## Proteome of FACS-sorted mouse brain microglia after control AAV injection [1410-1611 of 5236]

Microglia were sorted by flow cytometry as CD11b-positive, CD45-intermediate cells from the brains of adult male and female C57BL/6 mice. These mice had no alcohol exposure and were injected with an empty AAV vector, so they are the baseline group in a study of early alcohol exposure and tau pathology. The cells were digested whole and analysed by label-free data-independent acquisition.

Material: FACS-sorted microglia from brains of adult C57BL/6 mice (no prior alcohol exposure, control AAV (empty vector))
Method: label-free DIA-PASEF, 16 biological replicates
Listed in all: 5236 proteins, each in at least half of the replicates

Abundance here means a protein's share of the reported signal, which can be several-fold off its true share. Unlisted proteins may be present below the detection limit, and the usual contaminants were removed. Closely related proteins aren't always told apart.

Gene,Protein,Share (ppm),Seen in
Rnpep,Aminopeptidase B,120,16/16
Rbm12,RNA-binding protein 12,120,16/16
Zc3h18,Zinc finger CCCH domain-containing protein 18,120,16/16
Yars1,"Tyrosine--tRNA ligase, cytoplasmic",120,16/16
Gmpr,GMP reductase 1,120,16/16
Pdlim4,PDZ and LIM domain protein 4,120,16/16
Xrn2,5'-3' exoribonuclease 2,120,16/16
Sap130,Histone deacetylase complex subunit SAP130,120,16/16
Nup54,Nuclear pore complex protein Nup54,120,16/16
Coa3,"Cytochrome c oxidase assembly factor 3 homolog, mitochondrial",120,16/16
Nap1l1,Nucleosome assembly protein 1-like 1,120,16/16
Eif3e,Eukaryotic translation initiation factor 3 subunit E,120,16/16
Rae1,mRNA export factor,120,16/16
Q3TQI7,Splicing factor C9orf78 homolog,120,16/16
Smarce1,SWI/SNF-related matrix-associated actin-dependent regulator of chromatin subfamily E member 1,120,16/16
Gm2a,Ganglioside GM2 activator,120,16/16
Dpf2,Zinc finger protein ubi-d4,120,16/16
Hpcal1,Hippocalcin-like protein 1,120,16/16
Nup88,Nuclear pore complex protein Nup88,120,16/16
Dpp7,Dipeptidyl peptidase 2,120,16/16
U2surp,U2 snRNP-associated SURP motif-containing protein,120,16/16
Card9,Caspase recruitment domain-containing protein 9,120,15/16
Gsn,Gelsolin,120,16/16
Nars1,"Asparagine--tRNA ligase, cytoplasmic",120,16/16
Paics,Bifunctional phosphoribosylaminoimidazole carboxylase/phosphoribosylaminoimidazole succinocarboxamide synthetase,120,16/16
Gabpa,GA-binding protein alpha chain,120,16/16
Actbl2,Beta-actin-like protein 2,120,16/16
Uck1,Uridine-cytidine kinase 1,120,16/16
Cops5,COP9 signalosome complex subunit 5,120,16/16
Cct4,T-complex protein 1 subunit delta,120,16/16
Prmt1,Protein arginine N-methyltransferase 1,110,16/16
Crk,Adapter molecule crk,110,16/16
Scaf11,SR-related CTD-associated factor 11,110,16/16
Ddi2,Protein DDI1 homolog 2,110,16/16
Gtf2f2,General transcription factor IIF subunit 2,110,16/16
Mrpl41,Large ribosomal subunit protein mL41,110,16/16
Aip,AH receptor-interacting protein,110,16/16
Gsr,"Glutathione reductase, mitochondrial",110,16/16
Med25,Mediator of RNA polymerase II transcription subunit 25,110,10/16
Nagk,N-acetyl-D-glucosamine kinase,110,16/16
Morf4l1,Mortality factor 4-like protein 1,110,16/16
Fhod1,FH1/FH2 domain-containing protein 1,110,16/16
Pdcd10,Programmed cell death protein 10,110,16/16
Ilk,Scaffold protein ILK,110,16/16
Rbm10,RNA-binding protein 10,110,16/16
Ythdf2,YTH domain-containing family protein 2,110,16/16
Atp6v1c1,V-type proton ATPase subunit C 1,110,16/16
Septin2,Septin-2,110,16/16
Dglucy,"D-glutamate cyclase, mitochondrial",110,16/16
Asl,Argininosuccinate lyase,110,16/16
Psme3,Proteasome activator complex subunit 3,110,16/16
Ufc1,Ubiquitin-fold modifier-conjugating enzyme 1,110,16/16
Zc3h4,Zinc finger CCCH domain-containing protein 4,110,16/16
Stx12,Syntaxin-12,110,16/16
Cadm1,Cell adhesion molecule 1,110,16/16
Farsb,Phenylalanine--tRNA ligase beta subunit,110,16/16
Gstm5,Glutathione S-transferase Mu 5,110,16/16
Tle3,Transducin-like enhancer protein 3,110,16/16
Dnajb11,DnaJ homolog subfamily B member 11,110,16/16
Cand1,Cullin-associated NEDD8-dissociated protein 1,110,16/16
Nup58,Nucleoporin p58/p45,110,16/16
Tfeb,Transcription factor EB,110,16/16
Cd9,CD9 antigen,110,12/16
Hk3,Hexokinase-3,110,15/16
Hnrnpll,Heterogeneous nuclear ribonucleoprotein L-like,110,16/16
Gatad2b,Transcriptional repressor p66-beta,110,16/16
C1qb,Complement C1q subcomponent subunit B,110,16/16
Dync1li1,Cytoplasmic dynein 1 light intermediate chain 1,110,16/16
Gtf2a2,Transcription initiation factor IIA subunit 2,110,16/16
Myo18a,Unconventional myosin-XVIIIa,110,16/16
Unc93b1,Protein unc-93 homolog B1,110,15/16
Chmp3,Charged multivesicular body protein 3,110,16/16
Prkacb,cAMP-dependent protein kinase catalytic subunit beta,110,16/16
Gbp9,Guanylate-binding protein 9,110,16/16
Lrp1,Prolow-density lipoprotein receptor-related protein 1,110,16/16
Snx18,Sorting nexin-18,110,16/16
Adprh,ADP-ribosylhydrolase ARH1,110,16/16
Pin4,Peptidyl-prolyl cis-trans isomerase NIMA-interacting 4,110,16/16
Prpf3,U4/U6 small nuclear ribonucleoprotein Prp3,110,16/16
Glg1,Golgi apparatus protein 1,110,16/16
Gmps,GMP synthase [glutamine-hydrolyzing],110,16/16
Pfkl,"ATP-dependent 6-phosphofructokinase, liver type",110,16/16
Gaa,Lysosomal alpha-glucosidase,110,16/16
Sugt1,Protein SGT1 homolog,110,16/16
Eif3a,Eukaryotic translation initiation factor 3 subunit A,110,16/16
Akap8,A-kinase anchor protein 8,110,16/16
Ahsa1,Activator of 90 kDa heat shock protein ATPase homolog 1,110,16/16
Nrf1,Nuclear respiratory factor 1,110,16/16
Hsd17b8,(3R)-3-hydroxyacyl-CoA dehydrogenase,110,16/16
Acyp1,Acylphosphatase-1,110,16/16
Cpsf1,Cleavage and polyadenylation specificity factor subunit 1,110,16/16
Prkcd,Protein kinase C delta type,110,16/16
Stk4,Serine/threonine-protein kinase 4,110,16/16
Mfge8,Lactadherin,110,16/16
Bloc1s2,Biogenesis of lysosome-related organelles complex 1 subunit 2,110,16/16
Fmnl1,Formin-like protein 1,110,16/16
Rassf2,Ras association domain-containing protein 2,110,16/16
Snap23,Synaptosomal-associated protein 23,110,16/16
Cpsf7,Cleavage and polyadenylation specificity factor subunit 7,110,16/16
Ylpm1,YLP motif-containing protein 1,110,16/16
Tifa,TRAF-interacting protein with FHA domain-containing protein A,110,16/16
Ubtf,Nucleolar transcription factor 1,110,16/16
Sall1,Sal-like protein 1,110,16/16
Naxd,ATP-dependent (S)-NAD(P)H-hydrate dehydratase,110,16/16
Rab8b,Ras-related protein Rab-8B,110,16/16
Smchd1,Structural maintenance of chromosomes flexible hinge domain-containing protein 1,110,16/16
Ufd1,Ubiquitin recognition factor in ER-associated degradation protein 1,110,16/16
Acly,ATP-citrate synthase,110,16/16
Arhgap27,Rho GTPase-activating protein 27,110,16/16
Arl1,ADP-ribosylation factor-like protein 1,110,16/16
Luc7l3,Luc7-like protein 3,110,16/16
Tlr3,Toll-like receptor 3,110,16/16
Man2b2,Epididymis-specific alpha-mannosidase,110,16/16
Commd9,COMM domain-containing protein 9,110,16/16
Npepl1,Probable aminopeptidase NPEPL1,110,16/16
Vps11,Vacuolar protein sorting-associated protein 11 homolog,110,16/16
Pdhx,"Pyruvate dehydrogenase protein X component, mitochondrial",110,16/16
Psip1,PC4 and SFRS1-interacting protein,110,16/16
Cdkn2aip,CDKN2A-interacting protein,110,16/16
Nucb2,Nucleobindin-2,110,16/16
Psmb3,Proteasome subunit beta type-3,110,16/16
Xpo1,Exportin-1,110,16/16
Sltm,SAFB-like transcription modulator,110,16/16
Cacybp,Calcyclin-binding protein,110,16/16
Exosc5,Exosome complex component RRP46,110,16/16
Rab6a,Ras-related protein Rab-6A,110,16/16
Clip2,CAP-Gly domain-containing linker protein 2,110,16/16
Polr2j,DNA-directed RNA polymerase II subunit RPB11,110,16/16
Ca4,Carbonic anhydrase 4,110,15/16
Sptan1,"Spectrin alpha chain, non-erythrocytic 1",110,16/16
Pycr2,Pyrroline-5-carboxylate reductase 2,110,16/16
Slco2b1,Solute carrier organic anion transporter family member 2B1,110,15/16
Pycr3,Pyrroline-5-carboxylate reductase 3,110,16/16
Tcirg1,V-type proton ATPase subunit a,110,16/16
Smarca2,SWI/SNF-related matrix-associated actin-dependent regulator of chromatin subfamily A member 2,110,16/16
Lxn,Latexin,110,16/16
Lrpprc,"Leucine-rich PPR motif-containing protein, mitochondrial",110,16/16
Gngt2,Guanine nucleotide-binding protein G(I)/G(S)/G(O) subunit gamma-T2,110,15/16
Fam50a,Protein FAM50A,110,16/16
Txndc5,Thioredoxin domain-containing protein 5,110,16/16
Reep5,Receptor expression-enhancing protein 5,110,16/16
Rps17,Small ribosomal subunit protein eS17,110,16/16
Cpq,Carboxypeptidase Q,110,16/16
Bles03,UPF0696 protein C11orf68 homolog,110,16/16
Cybc1,Cytochrome b-245 chaperone 1,100,16/16
Mpst,3-mercaptopyruvate sulfurtransferase,100,16/16
Mlycd,"Malonyl-CoA decarboxylase, mitochondrial",100,16/16
Tmem43,Transmembrane protein 43,100,16/16
Mien1,Migration and invasion enhancer 1,100,16/16
Dhdh,"Trans-1,2-dihydrobenzene-1,2-diol dehydrogenase",100,16/16
Pex14,Peroxisomal membrane protein PEX14,100,16/16
Mtrex,Exosome RNA helicase MTR4,100,16/16
Rab9a,Ras-related protein Rab-9A,100,16/16
Dock8,Dedicator of cytokinesis protein 8,100,16/16
Acy1,Aminoacylase-1,100,16/16
Lpcat3,Lysophospholipid acyltransferase 5,100,16/16
Pds5a,Sister chromatid cohesion protein PDS5 homolog A,100,16/16
Prrc2c,Protein PRRC2C,100,16/16
Eif3l,Eukaryotic translation initiation factor 3 subunit L,100,16/16
Sap30bp,SAP30-binding protein,100,16/16
Apmap,Adipocyte plasma membrane-associated protein,100,16/16
P2rx7,P2X purinoceptor 7,100,16/16
Atp6v1g1,V-type proton ATPase subunit G 1,100,16/16
Esyt1,Extended synaptotagmin-1,100,16/16
Eif3b,Eukaryotic translation initiation factor 3 subunit B,100,16/16
Acp2,Lysosomal acid phosphatase,100,16/16
Rab33b,Ras-related protein Rab-33B,100,16/16
Ethe1,"Persulfide dioxygenase ETHE1, mitochondrial",100,16/16
Gps1,COP9 signalosome complex subunit 1,100,16/16
Snap29,Synaptosomal-associated protein 29,100,16/16
Nfatc2,"Nuclear factor of activated T-cells, cytoplasmic 2",100,15/16
Isyna1,Inositol-3-phosphate synthase 1,100,16/16
Sumo3,Small ubiquitin-related modifier 3,100,16/16
Skap2,Src kinase-associated phosphoprotein 2,100,15/16
Smpd1,Sphingomyelin phosphodiesterase,100,16/16
Selenbp1,Methanethiol oxidase,100,16/16
Rexo2,"Oligoribonuclease, mitochondrial",100,16/16
Arpc5l,Actin-related protein 2/3 complex subunit 5-like protein,100,16/16
Scfd1,Sec1 family domain-containing protein 1,100,16/16
Nudt16,U8 snoRNA-decapping enzyme,100,16/16
Iah1,Isoamyl acetate-hydrolyzing esterase 1 homolog,100,16/16
Naa10,N-alpha-acetyltransferase 10,100,16/16
Dars1,"Aspartate--tRNA ligase, cytoplasmic",100,16/16
Rpl36a,Large ribosomal subunit protein eL42,100,16/16
Prps1,Ribose-phosphate pyrophosphokinase 1,100,16/16
Hck,Tyrosine-protein kinase HCK,100,15/16
Nras,GTPase NRas,100,16/16
Srp68,Signal recognition particle subunit SRP68,100,16/16
Snca,Alpha-synuclein,100,16/16
Qrich1,Transcriptional regulator QRICH1,100,16/16
Supt16h,FACT complex subunit SPT16,100,16/16
Rac2,Ras-related C3 botulinum toxin substrate 2,100,16/16
Cxxc5,CXXC-type zinc finger protein 5,100,16/16
Plod3,Multifunctional procollagen lysine hydroxylase and glycosyltransferase LH3,100,16/16
Tomm34,Mitochondrial import receptor subunit TOM34,100,16/16
Nhlrc3,NHL repeat-containing protein 3,100,16/16
Acad8,"Isobutyryl-CoA dehydrogenase, mitochondrial",100,16/16
Snx27,Sorting nexin-27,100,16/16
Tns3,Tensin-3,100,16/16
Fkbp15,FK506-binding protein 15,99,16/16
Tmod3,Tropomodulin-3,99,16/16
Mad1l1,Mitotic spindle assembly checkpoint protein MAD1,99,16/16